**DHDDS – Dehydrodolichyl diphosphate synthase complex subunit DHDDS in Homo sapiens**

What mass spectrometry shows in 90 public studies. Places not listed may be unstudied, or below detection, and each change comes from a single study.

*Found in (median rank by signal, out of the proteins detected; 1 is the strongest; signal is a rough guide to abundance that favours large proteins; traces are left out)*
• PEO1 cells | #410 of 6300 (1 study)
• IMR-90 cells | #2000 of 7500 (1 study)
• Flp-In T-REx 293 cells | #2900 of 8300 (1 study)
• OV231 cells | #3100 of 7200 (1 study)
• PANC-1 cells | #3600 of 8600 (1 study)
• urothelial cells (Homo sapiens with BK polyomavirus) | #3500 of 7500 (1 study)
• urothelial cells | #3500 of 7500 (1 study)
• OVCAR-3 cells | #3700 of 7300 (1 study)
• renal proximal tubular epithelial cells (Homo sapiens with BK polyomavirus) | #3800 of 7500 (1 study)
• mesenchymal stem cells | #3500 of 6300 (1 study)
• THP-1 cells | #3200 of 5100 (2 studies, 2300 to 4000)
• renal proximal tubular epithelial cells | #3900 of 7500 (1 study)
• N/TERT-1 keratinocytes | #3700 of 6900 (1 study)
• AML cells | #3400 of 5700 (1 study)
• cholangiocytes | #4000 of 7500 (1 study)
• HAP1 cells | #4300 of 8500 (3 studies, 4200 to 5700)
• SUM159PT cells | #3700 of 6400 (1 study)
• OV81.2 cells | #4000 of 7200 (1 study)
• soleus muscle | #3600 of 5800 (1 study)
• CD4+ T cells | #4200 of 7700 (1 study)
• H1299 cells | #4200 of 7500 (2 studies, 3500 to 5000)
• Huh7 cells | #4200 of 7400 (3 studies, 3900 to 6700)
• iPSC-derived cardiomyocytes | #4600 of 8600 (2 studies, 3700 to 5500)
• A549 cells (Homo sapiens with Influenza A virus) | #4800 of 8600 (1 study)
• induced pluripotent stem cells | #4700 of 7800 (7 studies, 3100 to 5400)
• Huh7 cells (Homo sapiens with SARS coronavirus) | #4300 of 6500 (1 study)
• HEK293T cells | #4800 of 8200 (4 studies, 4300 to 5200)
• HEK293 cells | #5000 of 8700 (5 studies, 3500 to 6000)
• K562 cells | #4600 of 7400 (2 studies, 4500 to 4800)
• embryonic stem cells | #5100 of 8900 (1 study)
• T-REx-293 cells | #5200 of 8900 (1 study)
• HepG2 cells | #5000 of 8200 (7 studies, 3100 to 5800)
• foreskin fibroblasts | #5200 of 9000 (1 study)
• Calu-3 cells | #4800 of 7400 (1 study)
• Huh7 cells (Homo sapiens with MERS coronavirus) | #4700 of 6900 (1 study)
• U2OS cells | #5400 of 9000 (2 studies, 4400 to 6400)
• embryoid bodies | #5400 of 8900 (1 study)
• HEK293 Flp-In cells | #5300 of 8400 (1 study)
• MDA-MB-231 cells | #5400 of 8500 (2 studies, 5000 to 5800)
• MEG-01 cells | #5100 of 7400 (1 study)
• Flp-In 293 cells | #5200 of 7700 (1 study)
• HT-1080 cells | #5500 of 8500 (2 studies, 5200 to 5700)
• fibroblasts | #5200 of 7600 (1 study)
• trophectoderm-like cells | #5500 of 8600 (1 study)
• SW620 cells | #5400 of 7900 (1 study)
• SW480 cells | #5500 of 7900 (1 study)
• HCT116 cells | #5600 of 8300 (3 studies, 4400 to 7000)
• A549 cells | #5700 of 8400 (2 studies, 5000 to 6300)
• cultured cancer cells | #5800 of 8300 (1 study)
• PSN1 cells | #6000 of 8900 (1 study)
• MCF7 cells | #6100 of 8900 (1 study)

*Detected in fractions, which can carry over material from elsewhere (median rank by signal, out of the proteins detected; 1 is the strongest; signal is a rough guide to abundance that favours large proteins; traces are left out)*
• SUM159PT cells, lipid droplets | #63 of 620 (1 study)
• THP-1 macrophages, lipid droplets | #250 of 1600 (1 study)
• HEK293T cells, REEP5-positive ER membrane vesicles | #960 of 3700 (1 study)
• IMR-90 cells, soluble fraction | #1800 of 7100 (1 study)

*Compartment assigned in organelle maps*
• endoplasmic reticulum | HEK293 cells

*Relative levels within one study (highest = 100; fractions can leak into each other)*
• BT-549 cells 100, HCC1954 cells 70, HCC1569 cells 63, SK-BR-3 cells 63, down to HCC70 cells 49
• BT-549 cells 100, HCC2157 cells 90, MDA-MB-468 cells 74, HCC1599 cells 67, down to SUM185PE cells 46
• fractions of HEK293T cells: REEP5-positive ER membrane vesicles 100, microsomes 9, whole 3
• fractions of HEK293T cells: SEC61b-positive ER membrane vesicles 100, microsomes 13, whole 6

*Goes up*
• riboflavin-deficient vs 1 µM riboflavin medium, 144 h [human A375 melanoma cells]: 2x (n=5)
• adrenocortical tumour vs normal adrenal tissue [adrenal gland tissue from children]: 1.9x (n=32)
• Torin plus ATR inhibitor vs Torin alone [cultured human cells (FamC set)]: 1.4x (n=4)
• E326K GCase overexpression vs empty vector [human Flp-In T-REx HEK293 cells inducibly expressing V5-FLAG-tagged GCase or empty vector]: 1.5x (n=2)
• MFN2-FLAG re-expression vs MFN2 knockout [human HEK293 cells]: 1.6x (n=5)
• MG132 (from 2 h after infection) vs no MG132, in vaccinia virus infection at 12 h [human HFFF-TERT fibroblasts]: 1.4x (n=3)
• RSL3 vs vehicle (DMSO) [human HT-1080 fibrosarcoma cells]: 1.3x (n=3)
• iPSC 201B7 vs parental dermal fibroblasts [human induced pluripotent stem cells 201B7 vs human dermal fibroblasts HDF1388 in culture]: 2.1x (n=3)
• day 4 of differentiation vs day 0 iPSCs [human Ff-I01 iPSCs differentiated into hepatocyte-like cells in 2D culture]: 1.5x (n=2)
• day 7 of differentiation vs day 0 iPSCs [human Ff-I01 iPSCs differentiated into hepatocyte-like cells in 2D culture]: 1.9x (n=3)
• day 9 of differentiation vs day 0 iPSCs [human Ff-I01 iPSCs differentiated into hepatocyte-like cells in 2D culture]: 1.3x (n=3)
• day 11 of differentiation vs day 0 iPSCs [human Ff-I01 iPSCs differentiated into hepatocyte-like cells in 2D culture]: 1.3x (n=3); this study has 3 more such comparisons
• erdafitinib-resistant vs parental [human JMSU1 bladder cancer cells]: 1.5x (n=3)
• CDS2 knockout vs control sgRNA [human K562 leukemia cells]: 2x (n=4)
• 3 nM carfilzomib (16 h) vs DMSO [human OPM2 multiple myeloma cells]: 1.4x (n=3)
• rosiglitazone vs DMSO (4 days) [in vitro differentiated human SGBS adipocytes]: 1.8x (n=4)
• 10 µM TBBPS vs DMSO (4 days) [in vitro differentiated human SGBS adipocytes]: 1.9x (n=4)
• rosiglitazone vs DMSO (8 days) [in vitro differentiated human SGBS adipocytes]: 1.8x (n=3)
• 10 µM TBBPA vs DMSO (8 days) [in vitro differentiated human SGBS adipocytes]: 2x (n=4); this study has 2 more such comparisons
• CDS2 knockout vs control sgRNA [human SK-MEL-2 melanoma cells]: 1.8x (n=4)

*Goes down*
• SARS-CoV-2 infection (24 h) vs mock [human Calu-3 cells]: 1.3x (n=3)
• Torin vs DMSO [cultured human cells (FamC set)]: 1.4x (n=4)
• embryoid bodies vs iPSCs [embryoid bodies differentiated from human hi12 iPSCs vs human hi12 induced pluripotent stem cells]: 1.5x (n=3)
• MFN2 knockout vs wild type [human HEK293 cells]: 1.7x (n=5)
• COX6B1 knockout vs wild type [human HEK293 cells]: 1.6x (n=3)
• ATP5PD knockout vs wild type [human HEK293T cells]: 1.6x (n=3)
• venetoclax-azacitidine resistant subline vs parental [human HL-60 acute myeloid leukemia cells]: 2.6x (n=4)
• Inflachromene (5 days) vs untreated [proliferative early-passage human IMR90 lung fibroblasts]: 2.4x (n=3)
• serum starvation (0.01% FBS, 1 day) vs complete medium [proliferative early-passage human IMR90 lung fibroblasts]: 1.6x (n=3)
• induced hepatocytes vs iPSCs, both control [induced hepatocytes differentiated from human iPSCs in culture vs human induced pluripotent stem cells]: 2.2x (n=5)
• day 1 vs day 0 of neuronal differentiation [H9 human embryonic stem cells differentiating into induced neurons by NGN2 induction]: 1.3x (n=2)
• day 2 vs day 0 of neuronal differentiation [H9 human embryonic stem cells differentiating into induced neurons by NGN2 induction]: 1.9x (n=2)
• day 4 vs day 0 of neuronal differentiation [H9 human embryonic stem cells differentiating into induced neurons by NGN2 induction]: 2.7x (n=2)
• day 6 vs day 0 of neuronal differentiation [H9 human embryonic stem cells differentiating into induced neurons by NGN2 induction]: 3.2x (n=2); this study has 3 more such comparisons
• day 14 of neuronal induction vs undifferentiated iPSCs [human iPSC-derived cells carrying doxycycline-inducible NGN2, cultured feeder-free]: 6.4x (n=3)
• day 17 of differentiation vs day 0 [human induced pluripotent stem cells differentiated into keratinocytes in culture]: 2.9x (n=5)
• differentiation day 2 (48 h) vs proliferating myoblasts (day -1) [immortalized human KM155C25 skeletal muscle satellite cells]: 1.3x (n=3)
• differentiation day 3 (72 h) vs proliferating myoblasts (day -1) [immortalized human KM155C25 skeletal muscle satellite cells]: 1.5x (n=3)
• differentiation day 4 (96 h) vs proliferating myoblasts (day -1) [immortalized human KM155C25 skeletal muscle satellite cells]: 1.5x (n=3)
• STARD7 shRNA knockdown vs control shRNA [human MCF7 breast cancer cells]: 1.5x (n=3)
• DOT1L inhibitor vs DMSO [human OCI-Ly8 diffuse large B cell lymphoma cells]: 2.1x (n=4)

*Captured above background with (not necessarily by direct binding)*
• FLAG-USP19 pull-down vs FLAG-MXRA8 pull-down [anti-FLAG pull-downs from human HEK293T cells]: 2.3x (n=4)

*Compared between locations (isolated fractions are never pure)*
• HLE cells vs PH5CH hepatocytes [Homo sapiens]: 2.8x higher (n=3)